## rtcb-1 RNA-splicing ligase RtcB homolog in Caenorhabditis elegans [P90838]

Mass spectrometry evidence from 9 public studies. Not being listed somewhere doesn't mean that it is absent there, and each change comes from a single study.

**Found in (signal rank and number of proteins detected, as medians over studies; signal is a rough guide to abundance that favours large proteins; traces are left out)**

whole organism  rank 3200 of 5200 (2 studies, 3100 to 3300)
young adult  rank 3400 of 5400 (1 study)
whole animal  rank 3600 of 5500 (2 studies, 3400 to 3800)
whole body  rank 3500 of 5200 (3 studies, 3200 to 3700)

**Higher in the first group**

day 6 vs day 0, wild type, in insoluble protein aggregates from Caenorhabditis elegans: 1.5x (n=3)